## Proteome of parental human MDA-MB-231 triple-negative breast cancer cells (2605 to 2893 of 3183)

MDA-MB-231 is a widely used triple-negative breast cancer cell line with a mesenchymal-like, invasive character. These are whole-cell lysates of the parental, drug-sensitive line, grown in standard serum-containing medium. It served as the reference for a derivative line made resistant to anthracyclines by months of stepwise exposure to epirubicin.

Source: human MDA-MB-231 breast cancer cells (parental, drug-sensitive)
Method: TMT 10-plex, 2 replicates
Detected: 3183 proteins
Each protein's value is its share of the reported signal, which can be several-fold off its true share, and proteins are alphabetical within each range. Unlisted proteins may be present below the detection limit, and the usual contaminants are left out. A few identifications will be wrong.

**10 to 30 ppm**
AACS [Q86V21]; AARS1 [P49588]; ACAP2 [Q15057]; ACTR3B [Q9P1U1]; ADISSP [Q9GZN8]; ADPRS [Q9NX46]; AFG2A [Q8NB90]; AGPAT2 [O15120]; AGTPBP1 [Q9UPW5]; AKR1B1 [P15121]; ALDH3B1 [P43353]; ALPP [P05187]; AMOTL2 [Q9Y2J4]; ANKLE2 [Q86XL3]; ANKS1A [Q92625]; ANXA8 [P13928].
AP1S1 [P61966]; APC [P25054]; ARFIP2 [P53365]; ARHGAP1 [Q07960]; ARHGEF40 [Q8TER5]; ARPC5 [O15511]; ARV1 [Q9H2C2]; ATAD3A [Q9NVI7]; ATAT1 [Q5SQI0]; ATG2B [Q96BY7]; ATRX [P46100]; AUP1 [Q9Y679]; AXL [P30530]; BABAM2 [Q9NXR7]; BDP1 [A6H8Y1]; BECN1 [Q14457].
BLMH [Q13867]; BLOC1S2 [Q6QNY1]; BLVRB [P30043]; BRAT1 [Q6PJG6]; BYSL [Q13895]; C17orf75 [Q9HAS0]; C6orf47 [O95873]; CADM4 [Q8NFZ8]; CALCOCO1 [Q9P1Z2]; CAMKMT [Q7Z624]; CAPN1 [P07384]; CASP8AP2 [Q9UKL3]; CCDC51 [Q96ER9]; CCDC6 [Q16204]; CD2BP2 [O95400]; CD320 [Q9NPF0].
CDK13 [Q14004]; CEBPZ [Q03701]; CEP20 [Q96NB1]; CERT1 [Q9Y5P4]; CFAP20 [Q9Y6A4]; CGGBP1 [Q9UFW8]; CKB [P12277]; CLPTM1 [O96005]; COA4 [Q9NYJ1]; COL13A1 [Q5TAT6]; COMMD1 [Q8N668]; COMMD10 [Q9Y6G5]; COPS2 [P61201]; CPNE1 [Q99829]; CRKL [P46109]; CSTF2 [P33240].
CUL2 [Q13617]; CWF19L2 [Q2TBE0]; DAPK3 [O43293]; DCUN1D3 [Q8IWE4]; DEAF1 [O75398]; DHODH [Q02127]; DHRS11 [Q6UWP2]; DLG5 [Q8TDM6]; DNAJB4 [Q9UDY4]; DNAJC14 [Q6Y2X3]; DPF2 [Q92785]; DPP9 [Q86TI2]; DRG1 [Q9Y295]; DUSP4 [Q13115]; DVL2 [O14641]; EAPP [Q56P03].
ENC1 [O14682]; EPB41L1 [Q9H4G0]; EPS8L2 [Q9H6S3]; ESAM [Q96AP7]; FADD [Q13158]; FAM107B [Q9H098]; FAM111B [Q6SJ93]; FAM83G [A6ND36]; FAM98B [Q52LJ0]; FARS2 [O95363]; FIGNL1 [Q6PIW4]; FKBP15 [Q5T1M5]; FTO [Q9C0B1]; FYN [P06241]; GAA [P10253]; GALNT1 [Q10472].
GALNT2 [Q10471]; GBA2 [Q9HCG7]; GBP1 [P32455]; GGPS1 [O95749]; GGT5 [P36269]; GIGYF2 [Q6Y7W6]; GLTP [Q9NZD2]; GNA11 [P29992]; GNAI3 [P08754]; GPAT4 [Q86UL3]; GRIPAP1 [Q4V328]; GRN [P28799]; GSTO1 [P78417]; HCFC1 [P51610]; HEATR6 [Q6AI08]; HLA-C [P10321].
HMG20B [Q9P0W2]; HMGCL [P35914]; HSPA1L [P34931]; HTRA2 [O43464]; HYI [Q5T013]; HYPK [Q9NX55]; IDI1 [Q13907]; IFT81 [Q8WYA0]; IGF2BP2 [Q9Y6M1]; IL13RA1 [P78552]; ILVBL [A1L0T0]; INPPL1 [O15357]; INTS12 [Q96CB8]; IPO4 [Q8TEX9]; IVD [P26440]; KIAA0319L [Q8IZA0].
KIRREL1 [Q96J84]; KRR1 [Q13601]; LATS1 [O95835]; LIFR [P42702]; LMCD1 [Q9NZU5]; LMNB2 [Q03252]; LPCAT2 [Q7L5N7]; LPCAT4 [Q643R3]; LRP12 [Q9Y561]; LRWD1 [Q9UFC0]; MAP3K4 [Q9Y6R4]; MASTL [Q96GX5]; MECP2 [P51608]; MEGF9 [Q9H1U4]; METTL2B [Q6P1Q9]; MFSD6 [Q6ZSS7].
MLPH [Q9BV36]; MOV10 [Q9HCE1]; MRGBP [Q9NV56]; MRPL19 [P49406]; MRPL58 [Q14197]; MSMO1 [Q15800]; MTM1 [Q13496]; MYADM [Q96S97]; NARS2 [Q96I59]; NCAPG [Q9BPX3]; NCBP2 [P52298]; NCKIPSD [Q9NZQ3]; NDUFS2 [O75306]; NDUFS3 [O75489]; NEDD1 [Q8NHV4]; NEURL4 [Q96JN8].
NME7 [Q9Y5B8]; NOL3 [O60936]; NOSIP [Q9Y314]; NRBP1 [Q9UHY1]; NUBP1 [P53384]; NUDT3 [O95989]; NUP210 [Q8TEM1]; OR56B2 [Q8NGI1]; OSBPL11 [Q9BXB4]; OSMR [Q99650]; OSTM1 [Q86WC4]; PCMT1 [P22061]; PDE12 [Q6L8Q7]; PDIA5 [Q14554]; PELP1 [Q8IZL8]; PEPD [P12955].
PFDN6 [O15212]; PGAM5 [Q96HS1]; PGM2 [Q96G03]; PGM2L1 [Q6PCE3]; PHACTR2 [O75167]; PHF23 [Q9BUL5]; PHKA1 [P46020]; PHYH [O14832]; PI4KB [Q9UBF8]; PIP5K1A [Q99755]; PLAAT3 [P53816]; PLCB3 [Q01970]; PLIN2 [Q99541]; POLK [Q9UBT6]; POM121 [Q96HA1]; POP4 [O95707].
POP5 [Q969H6]; PPP4R1 [Q8TF05]; PPP5C [P53041]; PPP6C [O00743]; PRDX4 [Q13162]; PRIM2 [P49643]; PRORP [O15091]; PRPF38B [Q5VTL8]; PRPSAP1 [Q14558]; PSME4 [Q14997]; PTGR1 [Q14914]; PUM1 [Q14671]; PYCR1 [P32322]; RAB14 [P61106]; RAB3GAP1 [Q15042]; RAB9A [P51151].
RABL6 [Q3YEC7]; RAD51AP1 [Q96B01]; RAP1A [P62834]; RCOR3 [Q9P2K3]; RDH11 [Q8TC12]; RELA [Q04206]; RIN2 [Q8WYP3]; RNASEH2B [Q5TBB1]; RNGTT [O60942]; RPA2 [P15927]; RPS17 [P08708]; RPS20 [P60866]; S100P [P25815]; SACM1L [Q9NTJ5]; SARS2 [Q9NP81]; SBF1 [O95248].
SEC14L1 [Q92503]; SIRT3 [Q9NTG7]; SLC12A2 [P55011]; SLC33A1 [O00400]; SLC38A2 [Q96QD8]; SLC39A14 [Q15043]; SLC4A1AP [Q9BWU0]; SMARCC1 [Q92922]; SMARCD1 [Q96GM5]; SMG6 [Q86US8]; SMNDC1 [O75940]; SNX8 [Q9Y5X2]; SPDL1 [Q96EA4]; SRCAP [Q6ZRS2]; SSRP1 [Q08945]; STAU2 [Q9NUL3].
TAB2 [Q9NYJ8]; TADA3 [O75528]; TARS2 [Q9BW92]; TAX1BP3 [O14907]; TBCC [Q15814]; TCEA3 [O75764]; TCP11L1 [Q9NUJ3]; THNSL1 [Q8IYQ7]; THOC1 [Q96FV9]; THUMPD1 [Q9NXG2]; TIGAR [Q9NQ88]; TIMMDC1 [Q9NPL8]; TMCC3 [Q9ULS5]; TNPO2 [O14787]; TOM1 [O60784]; TONSL [Q96HA7].
TOP3A [Q13472]; TOX4 [O94842]; TRAP1 [Q12931]; TRIM21 [P19474]; TRIM34 [Q9BYJ4]; TRIP4 [Q15650]; TSEN34 [Q9BSV6]; TTF2 [Q9UNY4]; TYK2 [P29597]; U2AF1 [Q01081]; UBE2M [P61081]; UBE4A [Q14139]; UCK2 [Q9BZX2]; UGDH [O60701]; UQCRC2 [P22695]; USP36 [Q9P275].
USP48 [Q86UV5]; USP54 [Q70EL1]; UTP15 [Q8TED0]; UTP6 [Q9NYH9]; VAC14 [Q08AM6]; VARS2 [Q5ST30]; VEZF1 [Q14119]; VPS13C [Q709C8]; VPS28 [Q9UK41]; WASH2P [Q6VEQ5]; WDR43 [Q15061]; WDR74 [Q6RFH5]; WWP2 [O00308]; ZC3H7B [Q9UGR2]; ZFC3H1 [O60293]; ZMYM4 [Q5VZL5].
ZNF318 [Q5VUA4].